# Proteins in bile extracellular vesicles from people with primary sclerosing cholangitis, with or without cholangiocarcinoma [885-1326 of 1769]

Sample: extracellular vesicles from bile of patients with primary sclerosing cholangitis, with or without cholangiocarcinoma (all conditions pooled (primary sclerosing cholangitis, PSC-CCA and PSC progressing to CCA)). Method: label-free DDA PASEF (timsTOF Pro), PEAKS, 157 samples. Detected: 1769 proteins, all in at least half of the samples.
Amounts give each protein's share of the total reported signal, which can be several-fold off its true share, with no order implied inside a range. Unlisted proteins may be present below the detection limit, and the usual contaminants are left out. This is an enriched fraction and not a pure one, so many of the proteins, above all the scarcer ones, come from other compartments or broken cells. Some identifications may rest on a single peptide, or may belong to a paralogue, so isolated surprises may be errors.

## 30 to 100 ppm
* ABCG5 ATP-binding cassette sub-family G member 5
* ACP1 Low molecular weight phosphotyrosine protein phosphatase
* ACSL1 Long-chain-fatty-acid--CoA ligase 1
* ACSL4 Long-chain-fatty-acid--CoA ligase 4
* ACSS3 Acyl-CoA synthetase short-chain family member 3, mitochondrial
* ACTBL2 Beta-actin-like protein 2
* ACTN1 Alpha-actinin-1
* ADAM28 Disintegrin and metalloproteinase domain-containing protein 28
* ADD1 Alpha-adducin
* ADGRE3 Adhesion G protein-coupled receptor E3
* AFG3L2 Mitochondrial inner membrane m-AAA protease component AFG3L2
* AFM Afamin
* AGPAT5 1-acyl-sn-glycerol-3-phosphate acyltransferase epsilon
* AIMP2 Aminoacyl tRNA synthase complex-interacting multifunctional protein 2
* AKR7A3 Aldo-keto reductase family 7 member A3
* ALDH3A1 Aldehyde dehydrogenase, dimeric NADP-preferring
* ALDH7A1 Alpha-aminoadipic semialdehyde dehydrogenase
* AMBP Protein AMBP
* AMPD3 AMP deaminase 3
* ANXA9 Annexin A9
* AP1B1 AP-1 complex subunit beta-1
* AP1G1 AP-1 complex subunit gamma-1
* AP3B1 AP-3 complex subunit beta-1
* APOC1 Apolipoprotein C-I
* APOC2 Apolipoprotein C-II
* APOL3 Apolipoprotein L3
* APOM Apolipoprotein M
* APRT Adenine phosphoribosyltransferase
* ARF4 ADP-ribosylation factor 4
* ARF5 ADP-ribosylation factor 5
* ARF6 ADP-ribosylation factor 6
* ARPC1B Actin-related protein 2/3 complex subunit 1B
* ARPC3 Actin-related protein 2/3 complex subunit 3
* ARPC5 Actin-related protein 2/3 complex subunit 5
* ATL3 Atlastin-3
* ATP2B4 Plasma membrane calcium-transporting ATPase 4
* ATP5F1D ATP synthase F(1) complex subunit delta, mitochondrial
* ATP5MK ATP synthase F(0) complex subunit k, mitochondrial
* ATP6AP1 V-type proton ATPase subunit S1
* ATP6V1A V-type proton ATPase catalytic subunit A
* ATP6V1E1 V-type proton ATPase subunit E 1
* ATP9A Probable phospholipid-transporting ATPase IIA
* B3GNT3 N-acetyllactosaminide beta-1,3-N-acetylglucosaminyltransferase 3
* BHMT Betaine--homocysteine S-methyltransferase 1
* BLMH Bleomycin hydrolase
* BROX BRO1 domain-containing protein BROX
* BZW1 eIF5-mimic protein 2
* C1GALT1 Glycoprotein-N-acetylgalactosamine 3-beta-galactosyltransferase 1
* C4B Complement C4-B
* C4BPB C4b-binding protein beta chain
* C5AR1 C5a anaphylatoxin chemotactic receptor 1
* C8G Complement component C8 gamma chain
* CA1 Carbonic anhydrase 1
* CA9 Carbonic anhydrase 9
* CAD Multifunctional protein CAD
* CAVIN1 Caveolae-associated protein 1
* CD163 Scavenger receptor cysteine-rich type 1 protein M130
* CD82 CD82 antigen
* CDC42 Cell division control protein 42 homolog
* CDH17 Cadherin-17
* CES2 Cocaine esterase
* CFTR Cystic fibrosis transmembrane conductance regulator
* CHCHD3 MICOS complex subunit MIC19
* CLCN2 Chloride channel protein 2
* CLPTM1L Lipid scramblase CLPTM1L
* CLTA Clathrin light chain A
* CLTB Clathrin light chain B
* COL18A1 Collagen alpha-1(XVIII) chain
* COQ8A Atypical kinase COQ8A, mitochondrial
* COX5A Cytochrome c oxidase subunit 5A, mitochondrial
* CRYZ Quinone oxidoreductase
* CXADR Coxsackievirus and adenovirus receptor
* CYB5R1 NADH-cytochrome b5 reductase 1
* CYBB NADPH oxidase 2
* CYP17A1 Steroid 17-alpha-hydroxylase/17,20 lyase
* CYP4F3 Cytochrome P450 4F3
* CYRIB CYFIP-related Rac1 interactor B
* DDX17 Probable ATP-dependent RNA helicase DDX17
* DDX19A ATP-dependent RNA helicase DDX19A
* DDX5 Probable ATP-dependent RNA helicase DDX5
* DES Desmin
* DGAT1 Diacylglycerol O-acyltransferase 1
* DHRS1 Dehydrogenase/reductase SDR family member 1
* DHX15 ATP-dependent RNA helicase DHX15
* DNAJA2 DnaJ homolog subfamily A member 2
* DUOXA2 Dual oxidase maturation factor 2
* EEF1E1 Eukaryotic translation elongation factor 1 epsilon-1
* EHD2 EH domain-containing protein 2
* EIF2S1 Eukaryotic translation initiation factor 2 subunit 1
* EIF2S2 Eukaryotic translation initiation factor 2 subunit 2
* EIF4A3 Eukaryotic initiation factor 4A-III
* EMC2 ER membrane protein complex subunit 2
* ENDOD1 Endonuclease domain-containing 1 protein
* EPB41L2 Band 4.1-like protein 2
* EXOC7 Exocyst complex component 7
* F9 Coagulation factor IX
* FAAH Fatty-acid amide hydrolase 1
* FAM3C Protein FAM3C
* FARSB Phenylalanine--tRNA ligase beta subunit
* FBLN1 Fibulin-1
* FBXO7 F-box only protein 7
* FCN1 Ficolin-1
* FCN2 Ficolin-2
* FOLR1 Folate receptor alpha
* FSCN1 Fascin
* GALNT1 Polypeptide N-acetylgalactosaminyltransferase 1
* GAPVD1 GTPase-activating protein and VPS9 domain-containing protein 1
* GBE1 1,4-alpha-glucan-branching enzyme
* GBF1 Golgi-specific brefeldin A-resistance guanine nucleotide exchange factor 1
* GHDC GH3 domain-containing protein
* GNB1 Guanine nucleotide-binding protein G(I)/G(S)/G(T) subunit beta-1
* GPRC5A Retinoic acid-induced protein 3
* GPRC5B G-protein coupled receptor family C group 5 member B
* GSDMB Gasdermin-B
* GSTA1 Glutathione S-transferase A1
* GSTM3 Glutathione S-transferase Mu 3
* H1-3 Histone H1.3
* H6PD GDH/6PGL endoplasmic bifunctional protein
* HGD Homogentisate 1,2-dioxygenase
* HK2 Hexokinase-2
* HK3 Hexokinase-3
* HLA-B HLA class I histocompatibility antigen, B alpha chain
* HNRNPA1 Heterogeneous nuclear ribonucleoprotein A1
* HNRNPA2B1 Heterogeneous nuclear ribonucleoproteins A2/B1
* HNRNPA3 Heterogeneous nuclear ribonucleoprotein A3
* HNRNPK Heterogeneous nuclear ribonucleoprotein K
* HNRNPUL1 Heterogeneous nuclear ribonucleoprotein U-like protein 1
* HPD 4-hydroxyphenylpyruvate dioxygenase
* ICAM1 Intercellular adhesion molecule 1
* IER3IP1 Immediate early response 3-interacting protein 1
* IGHD Immunoglobulin heavy constant delta
* IGHV1-18 Immunoglobulin heavy variable 1-18
* IGHV3-20 Immunoglobulin heavy variable 3-20
* IGHV3-49 Immunoglobulin heavy variable 3-49
* IGHV3-64 Immunoglobulin heavy variable 3-64
* IGHV6-1 Immunoglobulin heavy variable 6-1
* IGLC3 Immunoglobulin lambda constant 3
* IGLV1-51 Immunoglobulin lambda variable 1-51
* IGLV3-9 Immunoglobulin lambda variable 3-9
* IGLV8-61 Immunoglobulin lambda variable 8-61
* IL1RAP Interleukin-1 receptor accessory protein
* ILK Scaffold protein ILK
* IPO7 Importin-7
* IPO9 Importin-9
* IST1 IST1 homolog
* ITGAX Integrin alpha-X
* ITGB5 Integrin beta-5
* ITIH3 Inter-alpha-trypsin inhibitor heavy chain H3
* ITLN2 Intelectin-2
* IVD Isovaleryl-CoA dehydrogenase, mitochondrial
* KIF13B Kinesin-like protein KIF13B
* LAMP2 Lysosome-associated membrane glycoprotein 2
* LBP Lipopolysaccharide-binding protein
* LBR Delta(14)-sterol reductase LBR
* LCLAT1 Lysocardiolipin acyltransferase 1
* LGALS2 Galectin-2
* LGALS9 Galectin-9
* LLGL2 LLGL scribble cell polarity complex component 2
* LNPK Endoplasmic reticulum junction formation protein lunapark
* LONP1 Lon protease homolog, mitochondrial
* LPCAT2 Lysophosphatidylcholine acyltransferase 2
* LRRC59 Leucine-rich repeat-containing protein 59
* LST1 Leukocyte-specific transcript 1 protein
* MACROH2A1 Core histone macro-H2A.1
* MAOB Amine oxidase [flavin-containing] B
* MAP2K3 Dual specificity mitogen-activated protein kinase kinase 3
* MAPK13 Mitogen-activated protein kinase 13
* MARS1 Methionine--tRNA ligase, cytoplasmic
* MATR3 Matrin-3
* MBOAT7 Membrane-bound acylglycerophosphatidylinositol O-acyltransferase MBOAT7
* MCCC1 Methylcrotonoyl-CoA carboxylase subunit alpha, mitochondrial
* MGAT1 Alpha-1,3-mannosyl-glycoprotein 2-beta-N-acetylglucosaminyltransferase
* MMP7 Matrilysin
* MPST 3-mercaptopyruvate sulfurtransferase
* MRPL1 Large ribosomal subunit protein uL1m
* MRPL18 Large ribosomal subunit protein uL18m
* MRPL37 Large ribosomal subunit protein mL37
* MRPL38 Large ribosomal subunit protein mL38
* MRPL47 Large ribosomal subunit protein uL29m
* MRPS22 Small ribosomal subunit protein mS22
* MT-ND5 NADH-ubiquinone oxidoreductase chain 5
* MTDH Protein LYRIC
* MUC13 Mucin-13
* MYH10 Myosin-10
* MYO1F Unconventional myosin-If
* MYO5B Unconventional myosin-Vb
* NADSYN1 Glutamine-dependent NAD(+) synthetase
* NAMPT Nicotinamide phosphoribosyltransferase
* NAPA Alpha-soluble NSF attachment protein
* NAPRT Nicotinate phosphoribosyltransferase
* NCAM1 Neural cell adhesion molecule 1
* NCBP1 Nuclear cap-binding protein subunit 1
* NCCRP1 F-box only protein 50
* NDUFA4 Cytochrome c oxidase subunit NDUFA4
* NDUFB4 NADH dehydrogenase [ubiquinone] 1 beta subcomplex subunit 4
* NDUFB9 NADH dehydrogenase [ubiquinone] 1 beta subcomplex subunit 9
* NDUFS8 NADH dehydrogenase [ubiquinone] iron-sulfur protein 8, mitochondrial
* NDUFV2 NADH dehydrogenase [ubiquinone] flavoprotein 2, mitochondrial
* NHERF1 Na(+)/H(+) exchange regulatory cofactor NHE-RF1
* NIPSNAP2 Protein NipSnap homolog 2
* NONO Non-POU domain-containing octamer-binding protein
* NOP58 Nucleolar protein 58
* NPEPPS Puromycin-sensitive aminopeptidase
* NQO1 NAD(P)H dehydrogenase [quinone] 1
* OCIAD2 OCIA domain-containing protein 2
* OCRL Inositol polyphosphate 5-phosphatase OCRL
* OPLAH 5-oxoprolinase
* ORM1 Alpha-1-acid glycoprotein 1
* PAK2 Serine/threonine-protein kinase PAK 2
* PBXIP1 Pre-B-cell leukemia transcription factor-interacting protein 1
* PC Pyruvate carboxylase, mitochondrial
* PDCD10 Programmed cell death protein 10
* PDHB Pyruvate dehydrogenase E1 component subunit beta, mitochondrial
* PDK1 [Pyruvate dehydrogenase (acetyl-transferring)] kinase isozyme 1, mitochondrial
* PDXK Pyridoxal kinase
* PECAM1 Platelet endothelial cell adhesion molecule
* PEF1 Peflin
* PEX11B Peroxisomal membrane protein 11B
* PGLYRP1 Peptidoglycan recognition protein 1
* PGM1 Phosphoglucomutase-1
* PGM2 Phosphopentomutase
* PGRMC1 Membrane-associated progesterone receptor component 1
* PIGG GPI ethanolamine phosphate transferase 2, catalytic subunit
* PIGU GPI-anchor transamidase component PIGU
* PIP4P2 Type 2 phosphatidylinositol 4,5-bisphosphate 4-phosphatase
* PKP1 Plakophilin-1
* PNPLA6 Patatin-like phospholipase domain-containing protein 6
* POF1B Protein POF1B
* PON1 Serum paraoxonase/arylesterase 1
* PPP1CB Serine/threonine-protein phosphatase PP1-beta catalytic subunit
* PPP1R7 Protein phosphatase 1 regulatory subunit 7
* PPP2CA Serine/threonine-protein phosphatase 2A catalytic subunit alpha isoform
* PRKAG1 5'-AMP-activated protein kinase subunit gamma-1
* PRKCB Protein kinase C beta type
* PRNP Major prion protein
* PROM2 Prominin-2
* PRPF6 Pre-mRNA-processing factor 6
* PRPS1 Ribose-phosphate pyrophosphokinase 1
* PRPS2 Ribose-phosphate pyrophosphokinase 2
* PRPSAP1 Phosphoribosyl pyrophosphate synthase-associated protein 1
* PRPSAP2 Phosphoribosyl pyrophosphate synthase-associated protein 2
* PSAP Prosaposin
* PSMA5 Proteasome subunit alpha type-5
* PSMB6 Proteasome subunit beta type-6
* PSMB8 Proteasome subunit beta type-8
* PSMB9 Proteasome subunit beta type-9
* PSME4 Proteasome activator complex subunit 4
* PTBP1 Polypyrimidine tract-binding protein 1
* PTPN11 Tyrosine-protein phosphatase non-receptor type 11
* PTPRF Receptor-type tyrosine-protein phosphatase F
* PTPRH Receptor-type tyrosine-protein phosphatase H
* RAB18 Ras-related protein Rab-18
* RAB21 Ras-related protein Rab-21
* RAB24 Ras-related protein Rab-24
* RAB2B Ras-related protein Rab-2B
* RAB31 Ras-related protein Rab-31
* RAB43 Ras-related protein Rab-43
* RAD50 DNA repair protein RAD50
* RALGAPA2 Ral GTPase-activating protein subunit alpha-2
* RALY RNA-binding protein Raly
* RDH11 Retinol dehydrogenase 11
* RDH12 Retinol dehydrogenase 12
* REEP5 Receptor expression-enhancing protein 5
* RER1 Protein RER1
* RIC8A Chaperone Ric-8A
* RNASE3 Eosinophil cationic protein
* RNPEP Aminopeptidase B
* RPL12 Large ribosomal subunit protein uL11
* RPL13A Large ribosomal subunit protein uL13
* RPL22 Large ribosomal subunit protein eL22
* RPL24 Large ribosomal subunit protein eL24
* RPL27A Large ribosomal subunit protein uL15
* RPL28 Large ribosomal subunit protein eL28
* RPL31 Large ribosomal subunit protein eL31
* RPS15A Small ribosomal subunit protein uS8
* RPS19 Small ribosomal subunit protein eS19
* RPS27L Ribosomal protein eS27-like
* RPS6KA3 Ribosomal protein S6 kinase alpha-3
* RPS9 Small ribosomal subunit protein uS4
* RRBP1 Ribosome-binding protein 1
* RTN4RL2 Reticulon-4 receptor-like 2
* RUSF1 RUS family member 1
* RUVBL1 RuvB-like 1
* SACM1L Phosphatidylinositol-3-phosphatase SAC1
* SCAMP1 Secretory carrier-associated membrane protein 1
* SEC24C Protein transport protein Sec24C
* SEPSECS O-phosphoseryl-tRNA(Sec) selenium transferase
* SERPINB5 Serpin B5
* SERPINB9 Serpin B9
* SERPINI2 Serpin I2
* SGSM3 Small G protein signaling modulator 3
* SKIC2 Superkiller complex protein 2
* SLC25A10 Mitochondrial dicarboxylate carrier
* SLC33A1 Acetyl-coenzyme A transporter 1
* SLC35C1 GDP-fucose transporter 1
* SLC37A4 Glucose-6-phosphate exchanger SLC37A4
* SLC44A1 Choline transporter-like protein 1
* SLC44A2 Choline transporter-like protein 2
* SLC44A4 Choline transporter-like protein 4
* SLC4A2 Anion exchange protein 2
* SMARCA5 SWI/SNF-related matrix-associated actin-dependent regulator of chromatin subfamily A member 5
* SORT1 Sortilin
* SPINT1 Kunitz-type protease inhibitor 1
* SRC Proto-oncogene tyrosine-protein kinase Src
* SRP68 Signal recognition particle subunit SRP68
* SSBP1 Single-stranded DNA-binding protein, mitochondrial
* STAT3 Signal transducer and activator of transcription 3
* STING1 Stimulator of interferon genes protein
* STOML2 Stomatin-like protein 2, mitochondrial
* STXBP3 Syntaxin-binding protein 3
* SUCLA2 Succinate--CoA ligase [ADP-forming] subunit beta, mitochondrial
* SUCLG1 Succinate--CoA ligase [ADP/GDP-forming] subunit alpha, mitochondrial
* SULT1A1 Sulfotransferase 1A1
* SULT2B1 Sulfotransferase 2B1
* TAGLN Transgelin
* TAGLN2 Transgelin-2
* TAPBPL Tapasin-related protein
* TBC1D24 TBC1 domain family member 24
* TES Testin
* TLCD3A TLC domain-containing protein 3A
* TLR2 Toll-like receptor 2
* TM9SF2 Transmembrane 9 superfamily member 2
* TMED2 Transmembrane emp24 domain-containing protein 2
* TMED4 Transmembrane emp24 domain-containing protein 4
* TMEM30A Cell cycle control protein 50A
* TMPRSS2 Transmembrane protease serine 2
* TMT1B Thiol S-methyltransferase TMT1B
* TMX1 Thioredoxin-related transmembrane protein 1
* TMX2 Thioredoxin-related transmembrane protein 2
* TNC Tenascin
* TOMM40 Mitochondrial import receptor subunit TOM40 homolog
* TOP1 DNA topoisomerase 1
* TPI1 Triosephosphate isomerase
* TPM1 Tropomyosin alpha-1 chain
* TRAM1 Translocating chain-associated membrane protein 1
* TRIM28 Transcription intermediary factor 1-beta
* TTLL12 Tubulin--tyrosine ligase-like protein 12
* TTN Titin
* TUBB4B Tubulin beta-4B chain
* UGT2B15 UDP-glucuronosyltransferase 2B15
* UNC45A Protein unc-45 homolog A
* UPF1 Regulator of nonsense transcripts 1
* VPS26A Vacuolar protein sorting-associated protein 26A
* VWA5A von Willebrand factor A domain-containing protein 5A
* VWA8 von Willebrand factor A domain-containing protein 8
* WASHC5 WASH complex subunit 5
* YWHAB 14-3-3 protein beta/alpha
* YWHAE 14-3-3 protein epsilon
* YWHAZ 14-3-3 protein zeta/delta
* ZC3HAV1 Zinc finger CCCH-type antiviral protein 1
* ZDHHC13 Palmitoyltransferase ZDHHC13

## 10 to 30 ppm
* AKAP7 A-kinase anchor protein 7 isoforms alpha and beta
* AKR1C4 Aldo-keto reductase family 1 member C4
* ALDOC Fructose-bisphosphate aldolase C
* ANO10 Anoctamin-10
* AP2M1 AP-2 complex subunit mu
* ARHGAP1 Rho GTPase-activating protein 1
* ARHGEF16 Rho guanine nucleotide exchange factor 16
* ARL6IP1 ADP-ribosylation factor-like protein 6-interacting protein 1
* BCAM Basal cell adhesion molecule
* C1QA Complement C1q subcomponent subunit A
* CD74 HLA class II histocompatibility antigen gamma chain
* CHID1 Chitinase domain-containing protein 1
* CHST4 Carbohydrate sulfotransferase 4
* COG6 Conserved oligomeric Golgi complex subunit 6
* COPE Coatomer subunit epsilon
* COPS3 COP9 signalosome complex subunit 3
* COPS4 COP9 signalosome complex subunit 4
* CORO2A Coronin-2A
* CRELD1 Protein disulfide isomerase CRELD1
* CST3 Cystatin-C
* CST6 Cystatin-M
* CTSA Lysosomal protective protein
* DCDC2 Doublecortin domain-containing protein 2
* DCTN2 Dynactin subunit 2
* DDI2 Protein DDI1 homolog 2
* DNAJB1 DnaJ homolog subfamily B member 1
* DNM1 Dynamin-1
* EIF4G2 Eukaryotic translation initiation factor 4 gamma 2
* ELMOD2 ELMO domain-containing protein 2
* EPCAM Epithelial cell adhesion molecule
* EXOC2 Exocyst complex component 2
* FUT6 4-galactosyl-N-acetylglucosaminide 3-alpha-L-fucosyltransferase FUT6
* GANAB Neutral alpha-glucosidase AB
* GCLM Glutamate--cysteine ligase regulatory subunit
* GNB2 Guanine nucleotide-binding protein G(I)/G(S)/G(T) subunit beta-2
* HARS1 Histidine--tRNA ligase, cytoplasmic
* HID1 Protein HID1
* HNRNPH3 Heterogeneous nuclear ribonucleoprotein H3
* HSPA4L Heat shock 70 kDa protein 4L
* IFI16 Gamma-interferon-inducible protein 16
* IGHV1-2 Immunoglobulin heavy variable 1-2
* IGHV3-38 Probable non-functional immunoglobulin heavy variable 3-38
* IGHV3-43 Immunoglobulin heavy variable 3-43
* IGLC7 Immunoglobulin lambda constant 7
* INSR Insulin receptor
* IPO5 Importin-5
* LACTB Serine beta-lactamase-like protein LACTB, mitochondrial
* LXN Latexin
* MAN1A1 Mannosyl-oligosaccharide 1,2-alpha-mannosidase IA
* MANSC1 MANSC domain-containing protein 1
* MRPL22 Large ribosomal subunit protein uL22m
* MRPL39 Large ribosomal subunit protein mL39
* MSLN Mesothelin
* MYL12B Myosin regulatory light chain 12B
* MYLK Myosin light chain kinase, smooth muscle
* NDUFA3 NADH dehydrogenase [ubiquinone] 1 alpha subcomplex subunit 3
* NDUFS3 NADH dehydrogenase [ubiquinone] iron-sulfur protein 3, mitochondrial
* NPC1 NPC intracellular cholesterol transporter 1
* OAS2 2'-5'-oligoadenylate synthase 2
* OAT Ornithine aminotransferase, mitochondrial
* PDIA6 Protein disulfide-isomerase A6
* PGAM5 Serine/threonine-protein phosphatase PGAM5, mitochondrial
* PLP2 Proteolipid protein 2
* PPP2R5D Serine/threonine-protein phosphatase 2A 56 kDa regulatory subunit delta isoform
* PRDX5 Peroxiredoxin-5, mitochondrial
* PRMT5 Protein arginine N-methyltransferase 5
* PSMC4 26S proteasome regulatory subunit 6B
* PTCD3 Small ribosomal subunit protein mS39
* PZP Pregnancy zone protein
* RAB1A Ras-related protein Rab-1A
* RPL11 Large ribosomal subunit protein uL5
* RPS5 Small ribosomal subunit protein uS7
* RRAS Ras-related protein R-Ras
* SEC31A Protein transport protein Sec31A
* SEC62 Translocation protein SEC62
* SLC15A1 Solute carrier family 15 member 1
* SLC16A1 Monocarboxylate transporter 1
* SLC67A1 Solute carrier family 67 member A1
* SMC3 Structural maintenance of chromosomes protein 3
* STX7 Syntaxin-7
* TAPBP Tapasin
* TOMM70 Mitochondrial import receptor subunit TOM70
* TOR1AIP1 Torsin-1A-interacting protein 1
* TSPAN15 Tetraspanin-15
* TUBB2A Tubulin beta-2A chain
* UBE2V1 Ubiquitin-conjugating enzyme E2 variant 1
* USP7 Ubiquitin carboxyl-terminal hydrolase 7
* VAMP8 Vesicle-associated membrane protein 8
* VAV2 Guanine nucleotide exchange factor VAV2
* WFS1 Wolframin
* YWHAQ 14-3-3 protein theta